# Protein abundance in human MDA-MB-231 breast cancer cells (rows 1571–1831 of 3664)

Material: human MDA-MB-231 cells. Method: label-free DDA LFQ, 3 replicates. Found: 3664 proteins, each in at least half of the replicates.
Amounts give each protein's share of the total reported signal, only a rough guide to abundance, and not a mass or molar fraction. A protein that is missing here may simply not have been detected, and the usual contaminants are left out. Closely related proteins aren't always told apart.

| Gene | Accession | Protein | Amount (ppm) | Seen in |
| --- | --- | --- | --- | --- |
| QDPR | P09417 | Dihydropteridine reductase | 52 | 3/3 |
| RPA3 | P35244 | Replication protein A 14 kDa subunit | 52 | 3/3 |
| IK | Q13123 | Protein Red | 52 | 3/3 |
| PYCR1 | P32322 | Pyrroline-5-carboxylate reductase 1, mitochondrial | 52 | 3/3 |
| NRP1 | O14786 | Neuropilin-1 | 52 | 3/3 |
| CDCP1 | Q9H5V8 | CUB domain-containing protein 1 | 52 | 3/3 |
| MRPS22 | P82650 | Small ribosomal subunit protein mS22 | 52 | 3/3 |
| MCMBP | Q9BTE3 | Mini-chromosome maintenance complex-binding protein | 52 | 3/3 |
| NHP2 | Q9NX24 | H/ACA ribonucleoprotein complex subunit 2 | 52 | 3/3 |
| VPS4B | O75351 | Vacuolar protein sorting-associated protein 4B | 52 | 3/3 |
| OPTN | Q96CV9 | Optineurin | 51 | 3/3 |
| MICAL2 | O94851 | [F-actin]-monooxygenase MICAL2 | 51 | 3/3 |
| TUBG1/TUBG2 | P23258 | Tubulin gamma-1 chain | 51 | 3/3 |
| CARHSP1 | Q9Y2V2 | Calcium-regulated heat-stable protein 1 | 51 | 3/3 |
| CHCHD2/CHCHD2P9 | Q9Y6H1 | Coiled-coil-helix-coiled-coil-helix domain-containing protein 2 | 51 | 3/3 |
| WDR3 | Q9UNX4 | WD repeat-containing protein 3 | 51 | 3/3 |
| PPP5C | P53041 | Serine/threonine-protein phosphatase 5 | 51 | 3/3 |
| BUD31 | P41223 | Protein BUD31 homolog | 51 | 3/3 |
| PGRMC2 | O15173 | Membrane-associated progesterone receptor component 2 | 51 | 3/3 |
| TIMM13 | Q9Y5L4 | Mitochondrial import inner membrane translocase subunit Tim13 | 51 | 3/3 |
| KPNA6 | O60684 | Importin subunit alpha-7 | 51 | 3/3 |
| PPP1R18 | Q6NYC8 | Phostensin | 51 | 3/3 |
| ROCK2 | O75116 | Rho-associated protein kinase 2 | 51 | 3/3 |
| SUPT6H | Q7KZ85 | Transcription elongation factor SPT6 | 51 | 3/3 |
| GFM1 | Q96RP9 | Elongation factor G, mitochondrial | 51 | 3/3 |
| DYNC1LI2 | O43237 | Cytoplasmic dynein 1 light intermediate chain 2 | 51 | 3/3 |
| HTATSF1 | O43719 | 17S U2 SnRNP complex component HTATSF1 | 51 | 3/3 |
| GATAD2A | Q86YP4 | Transcriptional repressor p66-alpha | 51 | 3/3 |
| SEC16A | O15027 | Protein transport protein Sec16A | 50 | 3/3 |
| ARPC5L | Q9BPX5 | Actin-related protein 2/3 complex subunit 5-like protein | 50 | 3/3 |
| DLGAP5 | Q15398 | Disks large-associated protein 5 | 50 | 3/3 |
| SNRPG/SNRPGP15 | P62308 | Small nuclear ribonucleoprotein G | 50 | 3/3 |
| RPRD1B | Q9NQG5 | Regulation of nuclear pre-mRNA domain-containing protein 1B | 50 | 3/3 |
| LZIC | Q8WZA0 | Protein LZIC | 50 | 3/3 |
| UBE2I | P63279 | SUMO-conjugating enzyme UBC9 | 50 | 3/3 |
| PSMG1 | O95456 | Proteasome assembly chaperone 1 | 50 | 3/3 |
| CLPX | O76031 | ATP-dependent clpX-like chaperone, mitochondrial | 50 | 3/3 |
| DAD1 | P61803 | Dolichyl-diphosphooligosaccharide--protein glycosyltransferase subunit DAD1 | 50 | 3/3 |
| STT3B | Q8TCJ2 | Dolichyl-diphosphooligosaccharide--protein glycosyltransferase subunit STT3B | 50 | 3/3 |
| ADNP | Q9H2P0 | Activity-dependent neuroprotector homeobox protein | 50 | 3/3 |
| WDR5 | P61964 | WD repeat-containing protein 5 | 50 | 3/3 |
| NDRG3 | Q9UGV2 | Protein NDRG3 | 50 | 3/3 |
| PDCD11 | Q14690 | Protein RRP5 homolog | 50 | 3/3 |
| WDR36 | Q8NI36 | WD repeat-containing protein 36 | 50 | 3/3 |
| POP1 | Q99575 | Ribonucleases P/MRP protein subunit POP1 | 50 | 3/3 |
| ATAD2 | Q6PL18 | ATPase family AAA domain-containing protein 2 | 49 | 3/3 |
| FIP1L1 | Q6UN15 | Pre-mRNA 3'-end-processing factor FIP1 | 49 | 3/3 |
| AHCTF1 | Q8WYP5 | Protein ELYS | 49 | 3/3 |
| NRDC | O43847 | Nardilysin | 49 | 3/3 |
| ABHD12 | Q8N2K0 | Lysophosphatidylserine lipase ABHD12 | 49 | 3/3 |
| PDXDC1 | Q6P996 | Pyridoxal-dependent decarboxylase domain-containing protein 1 | 49 | 3/3 |
| TBCE | Q15813 | Tubulin-specific chaperone E | 49 | 3/3 |
| TRIP13 | Q15645 | Pachytene checkpoint protein 2 homolog | 49 | 3/3 |
| PTCD3 | Q96EY7 | Small ribosomal subunit protein mS39 | 49 | 3/3 |
| ATP5F1D | P30049 | ATP synthase F(1) complex subunit delta, mitochondrial | 49 | 2/3 |
| PAK4 | O96013 | Serine/threonine-protein kinase PAK 4 | 49 | 3/3 |
| KLC2 | Q9H0B6 | Kinesin light chain 2 | 49 | 3/3 |
| SF3B6 | Q9Y3B4 | Splicing factor 3B subunit 6 | 49 | 3/3 |
| PLRG1 | O43660 | Pleiotropic regulator 1 | 48 | 3/3 |
| LARP4 | Q71RC2 | La-related protein 4 | 48 | 3/3 |
| HECTD1 | Q9ULT8 | E3 ubiquitin-protein ligase HECTD1 | 48 | 3/3 |
| TBL1XR1 | Q9BZK7 | F-box-like/WD repeat-containing protein TBL1XR1 | 48 | 3/3 |
| CNOT1 | A5YKK6 | CCR4-NOT transcription complex subunit 1 | 48 | 3/3 |
| PPIH | O43447 | Peptidyl-prolyl cis-trans isomerase H | 48 | 3/3 |
| MOB1A/MOB1B | Q9H8S9 | MOB kinase activator 1A | 48 | 3/3 |
| EPB41L2 | O43491 | Band 4.1-like protein 2 | 48 | 3/3 |
| HYPK | Q9NX55 | Huntingtin-interacting protein K | 48 | 3/3 |
| GFUS | Q13630 | GDP-L-fucose synthase | 48 | 3/3 |
| CNPY3 | Q9BT09 | Protein canopy homolog 3 | 48 | 3/3 |
| VRK1 | Q99986 | Serine/threonine-protein kinase VRK1 | 48 | 3/3 |
| DNAJC11 | Q9NVH1 | DnaJ homolog subfamily C member 11 | 48 | 3/3 |
| RPS6KA3 | P51812 | Ribosomal protein S6 kinase alpha-3 | 47 | 3/3 |
| CARS1 | P49589 | Cysteine--tRNA ligase, cytoplasmic | 47 | 3/3 |
| LUC7L | Q9NQ29 | Putative RNA-binding protein Luc7-like 1 | 47 | 3/3 |
| BID | P55957 | BH3-interacting domain death agonist | 47 | 3/3 |
| MESD | Q14696 | LRP chaperone MESD | 47 | 3/3 |
| STK24 | Q9Y6E0 | Serine/threonine-protein kinase 24 | 47 | 3/3 |
| REXO2 | Q9Y3B8 | Oligoribonuclease, mitochondrial | 47 | 3/3 |
| PAIP1 | Q9H074 | Polyadenylate-binding protein-interacting protein 1 | 47 | 3/3 |
| RRP1 | P56182 | Ribosomal RNA processing protein 1 homolog A | 47 | 3/3 |
| SDF2 | Q99470 | Stromal cell-derived factor 2 | 47 | 3/3 |
| NOP16 | Q9Y3C1 | Nucleolar protein 16 | 47 | 3/3 |
| SRSF11 | Q05519 | Serine/arginine-rich splicing factor 11 | 47 | 3/3 |
| TWF2 | Q6IBS0 | Twinfilin-2 | 47 | 3/3 |
| GAR1 | Q9NY12 | H/ACA ribonucleoprotein complex subunit 1 | 46 | 3/3 |
| MRPS27 | Q92552 | Small ribosomal subunit protein mS27 | 46 | 3/3 |
| HACD3 | Q9P035 | Very-long-chain (3R)-3-hydroxyacyl-CoA dehydratase 3 | 46 | 3/3 |
| ARL6IP5 | O75915 | PRA1 family protein 3 | 46 | 3/3 |
| SLC39A7 | Q92504 | Zinc transporter SLC39A7 | 46 | 3/3 |
| GALE | Q14376 | UDP-glucose 4-epimerase | 46 | 3/3 |
| ACAA1 | P09110 | 3-ketoacyl-CoA thiolase, peroxisomal | 46 | 3/3 |
| ACP1 | P24666 | Low molecular weight phosphotyrosine protein phosphatase | 46 | 3/3 |
| TM9SF3 | Q9HD45 | Transmembrane 9 superfamily member 3 | 46 | 3/3 |
| ETHE1 | O95571 | Persulfide dioxygenase ETHE1, mitochondrial | 46 | 3/3 |
| PLCB3 | Q01970 | 1-phosphatidylinositol 4,5-bisphosphate phosphodiesterase beta-3 | 46 | 3/3 |
| RGS10 | O43665 | Regulator of G-protein signaling 10 | 46 | 3/3 |
| CYB5A | P00167 | Cytochrome b5 | 46 | 3/3 |
| NUP85 | Q9BW27 | Nuclear pore complex protein Nup85 | 46 | 3/3 |
| DPY30 | Q9C005 | Protein dpy-30 homolog | 46 | 3/3 |
| DHCR7 | Q9UBM7 | 7-dehydrocholesterol reductase | 46 | 3/3 |
| SLC25A22 | Q9H936 | Mitochondrial glutamate carrier 1 | 46 | 3/3 |
| CUL1 | Q13616 | Cullin-1 | 46 | 3/3 |
| MRPL44 | Q9H9J2 | Large ribosomal subunit protein mL44 | 46 | 3/3 |
| CCDC86 | Q9H6F5 | Coiled-coil domain-containing protein 86 | 46 | 3/3 |
| CTSC | P53634 | Dipeptidyl peptidase 1 | 46 | 3/3 |
| KIF4A | O95239 | Chromosome-associated kinesin KIF4A | 46 | 3/3 |
| PLOD2 | O00469 | Procollagen-lysine,2-oxoglutarate 5-dioxygenase 2 | 46 | 3/3 |
| OGT | O15294 | UDP-N-acetylglucosamine--peptide N-acetylglucosaminyltransferase 110 kDa subunit | 45 | 3/3 |
| LUZP1 | Q86V48 | Leucine zipper protein 1 | 45 | 3/3 |
| MCCC2 | Q9HCC0 | Methylcrotonoyl-CoA carboxylase beta chain, mitochondrial | 45 | 3/3 |
| TGOLN2 | O43493 | Trans-Golgi network integral membrane protein 2 | 45 | 3/3 |
| ALDH3A2 | P51648 | Aldehyde dehydrogenase family 3 member A2 | 45 | 3/3 |
| BZW2 | Q9Y6E2 | eIF5-mimic protein 1 | 45 | 3/3 |
| CASK | O14936 | Peripheral plasma membrane protein CASK | 45 | 3/3 |
| STK38 | Q15208 | Serine/threonine-protein kinase 38 | 45 | 3/3 |
| ARL3 | P36405 | ADP-ribosylation factor-like protein 3 | 45 | 3/3 |
| PML | P29590 | Protein PML | 45 | 3/3 |
| RRP1B | Q14684 | Ribosomal RNA processing protein 1 homolog B | 45 | 3/3 |
| RELA | Q04206 | Transcription factor p65 | 45 | 3/3 |
| GGCT | O75223 | Gamma-glutamylcyclotransferase | 45 | 3/3 |
| UBTF | P17480 | Nucleolar transcription factor 1 | 45 | 3/3 |
| UQCRQ | O14949 | Cytochrome b-c1 complex subunit 8 | 45 | 3/3 |
| MGST1 | P10620 | Microsomal glutathione S-transferase 1 | 45 | 3/3 |
| TOR1AIP2 | Q8NFQ8 | Torsin-1A-interacting protein 2 | 45 | 3/3 |
| DPM1 | O60762 | Dolichol-phosphate mannosyltransferase subunit 1 | 45 | 3/3 |
| DAP3 | P51398 | Small ribosomal subunit protein mS29 | 45 | 3/3 |
| ME2 | P23368 | NAD-dependent malic enzyme, mitochondrial | 45 | 3/3 |
| GMPPB | Q9Y5P6 | Mannose-1-phosphate guanylyltransferase catalytic subunit beta | 45 | 3/3 |
| CBR3 | O75828 | Carbonyl reductase [NADPH] 3 | 45 | 3/3 |
| ERAP1 | Q9NZ08 | Endoplasmic reticulum aminopeptidase 1 | 44 | 3/3 |
| YTHDF3 | Q7Z739 | YTH domain-containing family protein 3 | 44 | 3/3 |
| PSMB2 | P49721 | Proteasome subunit beta type-2 | 44 | 3/3 |
| STIM1 | Q13586 | Stromal interaction molecule 1 | 44 | 3/3 |
| DNAJC3 | Q13217 | DnaJ homolog subfamily C member 3 | 44 | 3/3 |
| GNPDA1 | P46926 | Glucosamine-6-phosphate deaminase 1 | 44 | 3/3 |
| UBE2O | Q9C0C9 | (E3-independent) E2 ubiquitin-conjugating enzyme | 44 | 3/3 |
| PURA | Q00577 | Transcriptional activator protein Pur-alpha | 44 | 3/3 |
| DDX19A | Q9NUU7 | ATP-dependent RNA helicase DDX19A | 44 | 3/3 |
| SLC43A3 | Q8NBI5 | Equilibrative nucleobase transporter 1 | 44 | 3/3 |
| KGD4 | P82909 | Alpha-ketoglutarate dehydrogenase component 4 | 44 | 3/3 |
| GPS1 | Q13098 | COP9 signalosome complex subunit 1 | 44 | 3/3 |
| RIF1 | Q5UIP0 | Telomere-associated protein RIF1 | 44 | 3/3 |
| EIF2B4 | Q9UI10 | Translation initiation factor eIF2B subunit delta | 44 | 3/3 |
| PLXNB2 | O15031 | Plexin-B2 | 44 | 3/3 |
| MRPL1 | Q9BYD6 | Large ribosomal subunit protein uL1m | 44 | 3/3 |
| NOC2L | Q9Y3T9 | Nucleolar complex protein 2 homolog | 44 | 3/3 |
| POLR2A | P24928 | DNA-directed RNA polymerase II subunit RPB1 | 44 | 3/3 |
| CEBPZ | Q03701 | CCAAT/enhancer-binding protein zeta | 44 | 3/3 |
| DFFA | O00273 | DNA fragmentation factor subunit alpha | 44 | 3/3 |
| CBX1 | P83916 | Chromobox protein homolog 1 | 43 | 3/3 |
| TNS3 | Q68CZ2 | Tensin-3 | 43 | 3/3 |
| SEH1L | Q96EE3 | Nucleoporin SEH1 | 43 | 3/3 |
| TMED9 | Q9BVK6 | Transmembrane emp24 domain-containing protein 9 | 43 | 3/3 |
| DPP9 | Q86TI2 | Dipeptidyl peptidase 9 | 43 | 3/3 |
| CLIC3 | O95833 | Chloride intracellular channel protein 3 | 43 | 3/3 |
| EDC4 | Q6P2E9 | Enhancer of mRNA-decapping protein 4 | 43 | 3/3 |
| NDUFAF2 | Q8N183 | NADH dehydrogenase [ubiquinone] 1 alpha subcomplex assembly factor 2 | 43 | 3/3 |
| ARHGEF2 | Q92974 | Rho guanine nucleotide exchange factor 2 | 43 | 3/3 |
| DHX29 | Q7Z478 | ATP-dependent RNA helicase DHX29 | 43 | 3/3 |
| ADAM10 | O14672 | Disintegrin and metalloproteinase domain-containing protein 10 | 43 | 3/3 |
| MARCKSL1 | P49006 | MARCKS-related protein | 43 | 3/3 |
| LEMD2 | Q8NC56 | LEM domain-containing protein 2 | 43 | 3/3 |
| FKBP5 | Q13451 | Peptidyl-prolyl cis-trans isomerase FKBP5 | 43 | 3/3 |
| FKBP8 | Q14318 | Peptidyl-prolyl cis-trans isomerase FKBP8 | 43 | 3/3 |
| CDC73 | Q6P1J9 | Parafibromin | 43 | 3/3 |
| EPS15L1 | Q9UBC2 | Epidermal growth factor receptor substrate 15-like 1 | 43 | 3/3 |
| TPM2 | P07951 | Tropomyosin beta chain | 43 | 3/3 |
| RBM15 | Q96T37 | RNA-binding protein 15 | 43 | 3/3 |
| M6PR | P20645 | Cation-dependent mannose-6-phosphate receptor | 43 | 3/3 |
| RPF2 | Q9H7B2 | Ribosome production factor 2 homolog | 43 | 3/3 |
| HSBP1 | O75506 | Heat shock factor-binding protein 1 | 43 | 3/3 |
| NRAS | P01111 | GTPase NRas | 43 | 3/3 |
| PTRH2 | Q9Y3E5 | Peptidyl-tRNA hydrolase 2, mitochondrial | 43 | 3/3 |
| RANBP3 | Q9H6Z4 | Ran-binding protein 3 | 43 | 3/3 |
| ACSL5 | Q9ULC5 | Long-chain-fatty-acid--CoA ligase 5 | 43 | 3/3 |
| TIAL1 | Q01085 | Nucleolysin TIAR | 42 | 3/3 |
| COPS6 | Q7L5N1 | COP9 signalosome complex subunit 6 | 42 | 3/3 |
| SEC23IP | Q9Y6Y8 | SEC23-interacting protein | 42 | 3/3 |
| SYPL1 | Q16563 | Synaptophysin-like protein 1 | 42 | 3/3 |
| SCYL1 | Q96KG9 | N-terminal kinase-like protein | 42 | 3/3 |
| PQBP1 | O60828 | Polyglutamine-binding protein 1 | 42 | 3/3 |
| MPST | P25325 | 3-mercaptopyruvate sulfurtransferase | 42 | 3/3 |
| THOC2 | Q8NI27 | THO complex subunit 2 | 42 | 3/3 |
| CHMP4A | Q9BY43 | Charged multivesicular body protein 4a | 42 | 3/3 |
| TIMM8A | O60220 | Mitochondrial import inner membrane translocase subunit Tim8 A | 42 | 3/3 |
| PRKACA | P17612 | cAMP-dependent protein kinase catalytic subunit alpha | 42 | 3/3 |
| BAX | Q07812 | Apoptosis regulator BAX | 42 | 3/3 |
| EMG1 | Q92979 | Ribosomal RNA small subunit methyltransferase NEP1 | 42 | 3/3 |
| BTF3L4 | Q96K17 | Transcription factor BTF3 homolog 4 | 42 | 3/3 |
| TSG101 | Q99816 | Tumor susceptibility gene 101 protein | 42 | 3/3 |
| PSMB7 | Q99436 | Proteasome subunit beta type-7 | 42 | 3/3 |
| ZNRD2 | O60232 | Protein ZNRD2 | 42 | 3/3 |
| NIFK | Q9BYG3 | MKI67 FHA domain-interacting nucleolar phosphoprotein | 42 | 3/3 |
| HERC4 | Q5GLZ8 | Probable E3 ubiquitin-protein ligase HERC4 | 41 | 3/3 |
| NXN | Q6DKJ4 | Nucleoredoxin | 41 | 3/3 |
| UFD1 | Q92890 | Ubiquitin recognition factor in ER-associated degradation protein 1 | 41 | 3/3 |
| STUB1 | Q9UNE7 | E3 ubiquitin-protein ligase CHIP | 41 | 3/3 |
| MAP7D1 | Q3KQU3 | MAP7 domain-containing protein 1 | 41 | 3/3 |
| LSS | P48449 | Lanosterol synthase | 41 | 3/3 |
| SEC11A | P67812 | Signal peptidase complex catalytic subunit SEC11A | 41 | 3/3 |
| RAPH1 | Q70E73 | Ras-associated and pleckstrin homology domains-containing protein 1 | 41 | 3/3 |
| POGLUT3 | Q7Z4H8 | Protein O-glucosyltransferase 3 | 41 | 3/3 |
| SVIL | O95425 | Supervillin | 41 | 3/3 |
| PPP4R1 | Q8TF05 | Serine/threonine-protein phosphatase 4 regulatory subunit 1 | 41 | 3/3 |
| YKT6 | O15498 | Synaptobrevin homolog YKT6 | 41 | 3/3 |
| DNTTIP2 | Q5QJE6 | Deoxynucleotidyltransferase terminal-interacting protein 2 | 41 | 3/3 |
| DOCK7 | Q96N67 | Dedicator of cytokinesis protein 7 | 41 | 3/3 |
| DIABLO | Q9NR28 | Diablo IAP-binding mitochondrial protein | 40 | 3/3 |
| ENOPH1 | Q9UHY7 | Enolase-phosphatase E1 | 40 | 3/3 |
| SCARB2 | Q14108 | Lysosome membrane protein 2 | 40 | 3/3 |
| UBE3C | Q15386 | Ubiquitin-protein ligase E3C | 40 | 3/3 |
| NOL6 | Q9H6R4 | Nucleolar protein 6 | 40 | 3/3 |
| BAZ1A | Q9NRL2 | Bromodomain adjacent to zinc finger domain protein 1A | 40 | 3/3 |
| UNC45A | Q9H3U1 | Protein unc-45 homolog A | 40 | 3/3 |
| PCYT1A | P49585 | Choline-phosphate cytidylyltransferase A | 40 | 3/3 |
| WDR18 | Q9BV38 | WD repeat-containing protein 18 | 40 | 3/3 |
| COX6C | P09669 | Cytochrome c oxidase subunit 6C | 40 | 3/3 |
| TMF1 | P82094 | TATA element modulatory factor | 40 | 3/3 |
| MGST3 | O14880 | Glutathione S-transferase 3, mitochondrial | 40 | 3/3 |
| ADD1 | P35611 | Alpha-adducin | 40 | 3/3 |
| NDUFA2 | O43678 | NADH dehydrogenase [ubiquinone] 1 alpha subcomplex subunit 2 | 40 | 3/3 |
| NDUFA5 | Q16718 | NADH dehydrogenase [ubiquinone] 1 alpha subcomplex subunit 5 | 40 | 3/3 |
| NDUFA4 | O00483 | Cytochrome c oxidase subunit NDUFA4 | 40 | 3/3 |
| RBM17 | Q96I25 | Splicing factor 45 | 40 | 3/3 |
| ZNF207 | O43670 | BUB3-interacting and GLEBS motif-containing protein ZNF207 | 40 | 3/3 |
| ACADM | P11310 | Medium-chain specific acyl-CoA dehydrogenase, mitochondrial | 40 | 3/3 |
| CSNK2B | P67870 | Casein kinase II subunit beta | 40 | 3/3 |
| NENF | Q9UMX5 | Neudesin | 40 | 3/3 |
| ZPR1 | O75312 | Zinc finger protein ZPR1 | 40 | 3/3 |
| RABGAP1 | Q9Y3P9 | Rab GTPase-activating protein 1 | 40 | 3/3 |
| SEC63 | Q9UGP8 | Translocation protein SEC63 homolog | 40 | 3/3 |
| MRPS28 | Q9Y2Q9 | Small ribosomal subunit protein bS1m | 40 | 3/3 |
| NDUFS8 | O00217 | NADH dehydrogenase [ubiquinone] iron-sulfur protein 8, mitochondrial | 40 | 3/3 |
| PSIP1 | O75475 | PC4 and SFRS1-interacting protein | 40 | 3/3 |
| CIP2A | Q8TCG1 | Protein CIP2A | 39 | 3/3 |
| PRPSAP1 | Q14558 | Phosphoribosyl pyrophosphate synthase-associated protein 1 | 39 | 3/3 |
| POLR2E | P19388 | DNA-directed RNA polymerases I, II, and III subunit RPABC1 | 39 | 3/3 |
| CARM1 | Q86X55 | Histone-arginine methyltransferase CARM1 | 39 | 3/3 |
| GMDS | O60547 | GDP-mannose 4,6 dehydratase | 39 | 3/3 |
| ATXN10 | Q9UBB4 | Ataxin-10 | 39 | 3/3 |
| DDX54 | Q8TDD1 | ATP-dependent RNA helicase DDX54 | 39 | 3/3 |
| SNX2 | O60749 | Sorting nexin-2 | 39 | 3/3 |
| MYL9 | P24844 | Myosin regulatory light polypeptide 9 | 39 | 3/3 |
| POLR1A | O95602 | DNA-directed RNA polymerase I subunit RPA1 | 39 | 3/3 |
| LSM4 | Q9Y4Z0 | U6 snRNA-associated Sm-like protein LSm4 | 39 | 3/3 |
| OSBP | P22059 | Oxysterol-binding protein 1 | 39 | 3/3 |
| PTTG1IP | P53801 | Pituitary tumor-transforming gene 1 protein-interacting protein | 39 | 3/3 |
| UBXN4 | Q92575 | UBX domain-containing protein 4 | 39 | 3/3 |
| EIF2B5 | Q13144 | Translation initiation factor eIF2B subunit epsilon | 39 | 3/3 |
| PPP1CB | P62140 | Serine/threonine-protein phosphatase PP1-beta catalytic subunit | 39 | 3/3 |
| PSMB5 | P28074 | Proteasome subunit beta type-5 | 39 | 3/3 |
| KIF2C | Q99661 | Kinesin-like protein KIF2C | 39 | 3/3 |
| RAD23A | P54725 | UV excision repair protein RAD23 homolog A | 39 | 3/3 |
| IDH3B | O43837 | Isocitrate dehydrogenase [NAD] subunit beta, mitochondrial | 39 | 3/3 |
| PKN2 | Q16513 | Serine/threonine-protein kinase N2 | 39 | 3/3 |
| ZW10 | O43264 | Centromere/kinetochore protein zw10 homolog | 39 | 3/3 |
| UFM1 | P61960 | Ubiquitin-fold modifier 1 | 39 | 3/3 |
| COPS8 | Q99627 | COP9 signalosome complex subunit 8 | 39 | 3/3 |
| EIF2B2 | P49770 | Translation initiation factor eIF2B subunit beta | 39 | 3/3 |
| MRPS7 | Q9Y2R9 | Small ribosomal subunit protein uS7m | 39 | 3/3 |
| GNA13 | Q14344 | Guanine nucleotide-binding protein subunit alpha-13 | 39 | 3/3 |